## Mediator of RNA polymerase II transcription subunit 6 (MED6), Homo sapiens [O75586]

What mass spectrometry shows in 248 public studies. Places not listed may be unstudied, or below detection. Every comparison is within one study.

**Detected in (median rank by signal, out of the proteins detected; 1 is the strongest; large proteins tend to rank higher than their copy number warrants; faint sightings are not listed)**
- EBC-1 cells: #990 of 7100 (1 study)
- BLM cells: #2300 of 7700 (1 study)
- SK-MEL-147 cells: #2400 of 8000 (1 study)
- HLE-B3 cells: #1900 of 4600 (1 study)
- NCI-H1975 cells: #2500 of 7900 (1 study)
- Ramos cells: #2400 of 6800 (1 study)
- DAOY cells: #2200 of 5900 (2 studies, 1900 to 2600)
- A431 cells: #2600 of 8000 (2 studies, 2300 to 3000)
- transplanted colon organoids: #2500 of 6700 (1 study)
- HCT-15 cells: #2500 of 5900 (2 studies, 1600 to 3400)
- THP-1 cells (Homo sapiens with Semliki Forest virus): #2300 of 4900 (1 study)
- lymphoma cell lines: #3200 of 9100 (1 study)
- ECRF24 cells: #1900 of 3300 (1 study)
- Huh7 cells (Homo sapiens with MERS coronavirus): #2900 of 6900 (1 study)
- cardiac organoids: #2800 of 6600 (1 study)
- fibroblasts (Homo sapiens with Human betaherpesvirus 5): #3100 of 6900 (1 study)
- MEL202 R625G-DEG cells: #3400 of 7900 (1 study)
- TIG-3 cells: #3200 of 6700 (1 study)
- VCaP cells: #3300 of 7100 (1 study)
- LPS141 cells: #3200 of 6600 (1 study)
- N/TERT-1 keratinocytes: #3300 of 6900 (1 study)
- embryoid bodies: #3400 of 7200 (1 study)
- AML cells: #3300 of 6600 (1 study)
- leukemic stem/progenitor cells: #3700 of 7800 (1 study)
- KM12L4a cells: #3200 of 5600 (1 study)
- mammary xenograft tumor (Homo sapiens with Mus musculus): #3800 of 8100 (1 study)
- OVCAR-8 cells: #3500 of 6600 (1 study)
- SW480 cells: #3800 of 7900 (3 studies, 3700 to 5000)
- Merkel cell carcinoma xenograft tumor (Homo sapiens with Mus musculus): #4400 of 11000 (1 study)
- OCI-Ly1 cells: #3900 of 7900 (1 study)
- neutrophils: #3100 of 5000 (1 study)
- RKO cells: #3800 of 7300 (3 studies, 3200 to 4600)
- neurons: #3400 of 5800 (1 study)
- mobilized peripheral blood CD34+ cells: #4100 of 8300 (1 study)
- mesenchymal stem cells: #3600 of 6300 (1 study)
- cancer cell lines: #3900 of 7300 (1 study)
- A375 cells: #4000 of 8000 (5 studies, 3100 to 4300)
- MDA-MB-231 cells: #3600 of 6400 (9 studies, middle half 3500 to 4500)
- Jurkat cells: #3900 of 7500 (7 studies, 1700 to 4900)
- HFFF-TERT fibroblasts (Homo sapiens with Vaccinia virus): #3900 of 7200 (1 study)
- double-positive cells: #3500 of 5800 (1 study)
- GP2d cells: #3800 of 6700 (1 study)
- HT-1080 cells: #4200 of 8500 (2 studies, 3600 to 4900)
- cultured breast cell line: #3800 of 6900 (1 study)
- LM2 cells: #3900 of 7100 (1 study)
- HFFF-TERT fibroblasts: #3900 of 7000 (1 study)
- A2780 cells: #4000 of 7300 (1 study)
- hESC-derived organoids: #3900 of 7200 (1 study)
- U2OS cells: #4100 of 8000 (5 studies, 130 to 6200)
- U937 cells: #3700 of 6400 (3 studies, 2800 to 4300)
- TEX cells: #3800 of 6800 (1 study)
- HFFF-TERT fibroblasts (Homo sapiens with human cytomegalovirus): #3600 of 5800 (1 study)
- NCI-H2030 cells: #3700 of 6200 (1 study)
- T-ALL cells: #4100 of 7500 (1 study)
- neural stem cells: #4300 of 8400 (2 studies, 3900 to 4800)
- HEK293T cells: #4100 of 7500 (8 studies, middle half 3600 to 4600)
- SW1463 cells: #4400 of 8600 (1 study)
- LP-1 cells: #4300 of 8100 (1 study)
- LS180 cells: #5000 of 11000 (1 study)
- medulloblastoma: #4300 of 8200 (1 study)
- osteosarcoma cells: #4000 of 7100 (1 study)
- iPSC-derived cardiomyocytes: #3900 of 6500 (3 studies, 3400 to 5400)
- medulloblastoma tumor: #4400 of 8300 (1 study)
- induced pluripotent stem cells: #4300 of 7800 (8 studies, middle half 3800 to 5100)
- fibroblasts: #4100 of 7300 (3 studies, 3700 to 5100)
- KM12C cells: #4000 of 6800 (1 study)
- SNU-C5 cells: #4300 of 8000 (1 study)
- SNU-C5 cells (Homo sapiens with Escherichia coli): #4600 of 9100 (1 study)
- Huh7 cells: #4400 of 8200 (5 studies, 3000 to 5600)
- lung tumor: #4000 of 6600 (2 studies, 3500 to 4400)
- NCI-H1568 cells: #4100 of 7200 (1 study)
- induced neurons: #4300 of 7600 (3 studies, 3500 to 5800)
- KYSE-270 cells: #4500 of 8300 (1 study)
- trophectoderm-like cells: #4600 of 8600 (1 study)
- HAP1 cells: #4200 of 7100 (5 studies, 2400 to 4600)
- MOLT-4 cells: #3700 of 5600 (2 studies, 3500 to 3900)
- Hs 578T cells: #3700 of 5500 (1 study)
- JJN-3 cells: #4600 of 8400 (1 study)
- umbilical vein endothelial cells: #4000 of 6500 (1 study)
- RC-K8 cells: #4400 of 7800 (1 study)
- Huh7 cells (Homo sapiens with Severe acute respiratory syndrome coronavirus 2): #4400 of 7600 (1 study)
- K029A cells: #4100 of 6600 (1 study)
- SW620 cells: #4100 of 6800 (3 studies, 3900 to 4300)
- HaCaT cells (Homo sapiens with Human alphaherpesvirus 1): #4100 of 6600 (1 study)
- AC16 cells: #4100 of 6500 (2 studies, 3900 to 4200)
- 293T cells: #4400 of 7600 (1 study)
- prostate cancer cells: #5000 of 9600 (1 study)
- 293T cells (Homo sapiens with Severe acute respiratory syndrome coronavirus 2): #4400 of 7600 (1 study)
- K562 cells: #4400 of 7500 (9 studies, middle half 3900 to 4700)
- THP-1 macrophages: #4000 of 6300 (2 studies, 3700 to 4400)
- colon organoids: #4400 of 7500 (1 study)
- NCI-H929 cells: #4700 of 8500 (1 study)
- OPM-2 cells: #4600 of 8100 (1 study)
- giant cell tumor of bone cells: #4300 of 7000 (1 study)
- MIA PaCa-2 cells: #4300 of 6900 (4 studies, 3700 to 4800)
- OECM-1 cells: #4200 of 6700 (1 study)
- SH-SY5Y cells: #4700 of 8400 (9 studies, middle half 4500 to 4900)
- T47D cells: #3900 of 5600 (1 study)
- glioblastoma cells: #4400 of 7200 (1 study)
- Caco-2 cells (Homo sapiens with Severe acute respiratory syndrome coronavirus 2): #4500 of 7400 (1 study)
- HEK293 cells: #4600 of 7700 (16 studies, middle half 4000 to 5000)
- THP-1 macrophages (Homo sapiens with Vaccinia virus): #4400 of 7200 (1 study)
- 1321N1 cells: #5400 of 11000 (1 study)
- MDA-MB-468 cells: #4900 of 8800 (2 studies, 4400 to 5300)
- Calu-3 cells: #4500 of 7400 (1 study)
- BT-20 cells: #4700 of 8100 (1 study)
- MCF-7 cells: #4500 of 7400 (9 studies, middle half 4300 to 5000)
- Caco-2 cells: #4500 of 7400 (1 study)
- kidney tubular epithelial cells: #5000 of 9200 (1 study)
- BE(2)-C cells: #4500 of 7400 (1 study)
- A549 cells (Homo sapiens with Influenza A virus): #4900 of 8600 (1 study)
- PANC-1 cells: #4700 of 7800 (3 studies, 3700 to 5200)
- embryonic stem cells: #5000 of 9000 (3 studies, 4400 to 5300)
- KM12SM cells: #4300 of 6700 (1 study)
- neural progenitor cells: #4500 of 7300 (3 studies, 3300 to 5300)
- foreskin fibroblasts: #4500 of 7200 (1 study)
- U1 cells (Homo sapiens with Human immunodeficiency virus 1): #4300 of 6400 (1 study)
- THP-1 cells: #4200 of 6100 (3 studies, 3000 to 4300)
- HFFF-TERT fibroblasts (Homo sapiens with Human betaherpesvirus 5): #4700 of 7800 (1 study)
- PC-3 cells: #4500 of 7000 (2 studies, 4300 to 4700)
- QBI-293 cells: #4500 of 7000 (1 study)
- Huh7 cells (Homo sapiens with SARS coronavirus): #4300 of 6500 (1 study)
- VL-17A cells: #4200 of 6100 (1 study)
- HCT116 cells: #4700 of 7500 (10 studies, middle half 3600 to 5000)
- SU.86.86 cells: #4800 of 7900 (1 study)
- WM239A cells: #4600 of 7200 (1 study)
- iPSC-derived neural cells: #5000 of 8300 (1 study)
- iPSC-derived neuronal cells: #4800 of 7600 (1 study)
- A549 cells: #4700 of 7300 (3 studies, 4100 to 6100)
- MCF10A cells: #4900 of 7800 (2 studies, 3300 to 6400)
- 22Rv1 cells: #4500 of 6600 (2 studies, 4000 to 5000)
- SK-MEL-28 cells: #5700 of 11000 (1 study)
- NALM-6 cells: #5000 of 8100 (1 study)
- SK-MEL-2 cells: #4500 of 6600 (1 study)
- gastric cancer cell lines: #4800 of 7500 (1 study)
- CD34+ hematopoietic stem/progenitor cells: #4700 of 7000 (1 study)
- bone marrow mesenchymal stem cells: #4700 of 7100 (1 study)
- NB1 cells: #5100 of 8300 (2 studies, 3700 to 6400)
- DLD-1 cells: #5400 of 9300 (2 studies, 5000 to 5800)
- peripheral blood mononuclear cells: #4600 of 6600 (1 study)
- KM12 cells: #4600 of 6700 (1 study)
- hTERT RPE-1 cells: #4800 of 7100 (1 study)
- MM.1S cells: #5000 of 7600 (2 studies, 4800 to 5100)
- Ewing sarcoma cells: #4900 of 7300 (1 study)
- Calu-3 cells (Homo sapiens with Severe acute respiratory syndrome coronavirus 2): #4900 of 7400 (1 study)
- ARPE-19 cells: #5200 of 8300 (1 study)
- SUM159PT cells: #4900 of 7200 (1 study)
- HT-29 cells: #5300 of 8300 (2 studies, 4100 to 6400)
- Mast97 cells: #5500 of 8700 (1 study)
- LS1034 cells: #5300 of 7900 (1 study)
- HepG2 cells: #5500 of 8200 (6 studies, 4300 to 6400)
- HaCaT cells: #5500 of 8400 (3 studies, 3800 to 6000)
- SEM cells: #5500 of 8100 (1 study)
- brain endothelial cells: #5600 of 8500 (1 study)
- T-REx-293 cells: #5800 of 8900 (1 study)
- TT cells: #5600 of 8100 (1 study)
- COR-L24 cells: #5900 of 8500 (1 study)
- lung endothelial cells: #5900 of 8500 (1 study)
- MAST109 cells: #6000 of 8700 (1 study)
- aortic endothelial cells: #5900 of 8600 (1 study)
- lung: #6400 of 9800 (2 studies, 5900 to 6900)
- kidney endothelial cells: #5900 of 8500 (1 study)
- iPSC-derived macrophages: #6200 of 9100 (1 study)
- head and neck squamous cell carcinoma tumor: #6300 of 9200 (1 study)

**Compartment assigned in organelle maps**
- nucleus: U2OS cells, NCI-H1568 cells, NCI-H1975 cells, NCI-H2009 cells, NCI-H727 cells, Flp-In 293 cells, HEK293 cells

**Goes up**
- day 25 vs day 0 of differentiation, in human cerebral organoids derived from stem cells: 3.2x (n=4)
- day 43 vs day 0 of differentiation, in human cerebral organoids derived from stem cells: 2.2x (n=4)
- FBL knockdown vs scrambled control, 48 h, in cultured human cells: 1.4x (n=3)
- orthochromatic stage vs polychromatophilic stage, in FACS-sorted erythroid cells from in vitro differentiation of human CD34+ hematopoietic stem and progenitor cells: 2.4x (n=4)
- MG132 vs DMSO in complete medium, in human HEK293T cells: 2.8x (n=4)
- MG132 vs DMSO in cysteine-free medium, in human HEK293T cells: 3.5x (n=4)
- MLN4924 vs DMSO in cysteine-free medium, in human HEK293T cells: 1.9x (n=4)
- MG132 (from 2 h after infection) vs no MG132, in vaccinia virus infection at 12 h, in human HFFF-TERT fibroblasts: 1.4x (n=3)
- elesclomol with CuCl2 vs vehicle (DMSO), in human HT-1080 fibrosarcoma cells: 1.4x (n=3)
- NCGC-6782 (1 µM, 24 h) vs DMSO, in human HT-1080 cells: 1.5x (n=4)
- day 7 of differentiation vs day 0 iPSCs, in human Ff-I01 iPSCs differentiated into hepatocyte-like cells in 2D culture: 1.5x (n=3)
- day 9 of differentiation vs day 0 iPSCs, in human Ff-I01 iPSCs differentiated into hepatocyte-like cells in 2D culture: 1.4x (n=3)
- chronic BRAF-inhibitor resistant vs parental, both DMSO-treated, in human K029A melanoma cells: 1.8x (n=3)
- 5 uM brequinar (7 days) vs DMSO, in human PaTu-8902 pancreatic cancer cells: 1.3x (n=3)
- 10 µM TBBPS vs DMSO (4 days), in in vitro differentiated human SGBS adipocytes: 1.7x (n=4)
- differentiated vs undifferentiated, wild type, in human SH-SY5Y neuroblastoma cells: 1.7x (n=3)
- 8 days vs 0 min of differentiation, in human pluripotent stem cells differentiating into cerebral organoids: 1.4x (n=4)
- Semliki Forest virus infection vs mock, in human THP-1 cells: 1.8x (n=4)

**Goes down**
- cortical organoids (IDMA medium) vs undifferentiated iPSCs, in 10-week cortical organoids differentiated from human induced pluripotent stem cells vs human induced pluripotent stem cells (UCLiOO017-A-1 line): quantified only in iPSC (n=3)
- gefitinib-resistant HCC827/GR vs parental HCC827, in human HCC827 lung adenocarcinoma cells: 1.8x (n=3)
- HA-tagged Orf9b expression vs mock, in TOM70 knockdown cells, in human HEK293 cells grown on galactose medium: quantified only in KD mock (n=4)
- Torin2 (24 h) vs DMSO, in human HMC3 microglial cells: 1.7x (n=3)
- induced hepatocytes vs iPSCs, both control, in induced hepatocytes differentiated from human iPSCs in culture vs human induced pluripotent stem cells: 1.5x (n=5)
- day 21 of differentiation vs day 0 iPSCs, in human Ff-I01 iPSCs differentiated into hepatocyte-like cells in 2D culture: 1.6x (n=3)
- palbociclib (7 days) vs DMSO, in serum-containing medium, in human MDA-MB-231 breast cancer cells: 1.8x (n=2)
- palbociclib (7 days) vs DMSO, serum-free medium for the last 24 h, in human MDA-MB-231 breast cancer cells: 1.7x (n=3)
- day 59 duct-like organoids vs day 13 pancreatic progenitors, in pancreatic cells differentiated in vitro from human embryonic stem cell line HUES8: 1.4x (n=3)
- FT671 vs DMSO, undifferentiated, in human SH-SY5Y neuroblastoma cells: 1.6x (n=3)
- temozolomide for 6 days vs untreated, in human U251 glioblastoma cells under continuous temozolomide treatment: 1.6x (n=5)
- H2O2 (60 min) vs untreated, in chromatin fraction of human U2OS cells: 1.6x (n=4)
- aging vs control, in human WI-38 fibroblast cells: 1.9x

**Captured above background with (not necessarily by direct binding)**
- GFP-RPB1 pull-down vs blocked beads, UV-irradiated wild-type cells, in GFP-Trap pull-downs from human cells expressing GFP-RPB1: quantified only in WT UV (n=4)
- PLK1-3HA pull-down vs control pull-down, in anti-HA pull-downs from human cultured cells arrested in mitosis with nocodazole and treated with BI-2536: 6.7x (n=6)
- BirA*-GR pull-down vs BirA* alone, both with dexamethasone, in BioID streptavidin pull-downs of BirA*-GR from human Flp-In T-REx 293 cells vs streptavidin pull-downs of BirA* control from human Flp-In T-REx 293 cells: quantified only in GR Dex (n=2)
- base-edited endogenous p53-BirA* fusion vs uncut T2A-BirA* cells (no guide RNA), in streptavidin pull-downs from human HCT116 cells: 5.4x (n=3)
- EYA4-APEX vs cytosolic APEX, in APEX proximity-labelling streptavidin pull-downs from human HEK293 cells expressing mu-opioid receptor: 14x (n=3)
- BioID-Myc-EYA4 pull-down vs BioID-Myc alone, in streptavidin pull-downs of biotinylated proteins from human HEK293T cells expressing BioID-Myc constructs: 2.9x (n=4)
- C/EBPα p42-BirA vs BirA alone, in neutravidin pull-downs of biotinylated proteins from human NB4 cells expressing BirA ligase: 3.5x (n=8)
- TurboID-TRIM52 pull-down vs TurboID-EGFP pull-down, both with epoxomicin, in streptavidin pull-downs of biotinylated proteins from human RKO cells expressing TurboID-TRIM52 vs streptavidin pull-downs of biotinylated proteins from human RKO cells expressing TurboID-EGFP: 2.9x (n=3)
- anti-CDK8 pull-down vs control IgG, in immunoprecipitates from human TEX cells: quantified only in CDK8 DMSO (n=3)
- HA-RPB3 pull-down vs untagged control pull-down, in anti-HA pull-downs of the chromatin fraction from human U2OS SPT6-AID cells: quantified only in HA-RPB3 control (n=3)
- TurboID-TAp53β pull-down vs TurboID alone, in streptavidin pull-downs from human U2OS Flp-In T-REx cells expressing TurboID fusions, induced with tetracycline for 24 h: 5.4x (n=3)
- TurboID-Δ40p53α pull-down vs TurboID alone, in streptavidin pull-downs from human U2OS Flp-In T-REx cells expressing TurboID fusions, induced with tetracycline for 24 h: 3.5x (n=3)

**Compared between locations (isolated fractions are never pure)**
- nucleus vs cytosol, resting cells, in Homo sapiens CD4+ T cells: 4.2x higher (n=3)
- fibroblasts vs iPSCs, in Homo sapiens: 1.5x lower (n=3)
- nuclear vs cytoplasmic fraction, mock-infected, in Homo sapiens foreskin fibroblasts: quantified only in Nucleus mock (n=3)
- nuclear fraction vs cytoplasmic fraction, in Homo sapiens HEK293F cells: quantified only in nucleus input (n=4)
- HT-29 cells vs iPSCs, in Homo sapiens: 1.3x lower (n=3)

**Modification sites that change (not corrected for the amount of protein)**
- K236 acetylation (O75586): MS-275 (3 µM, 6 h) vs untreated, in human HAP1 cells: 1.3x lower (n=3)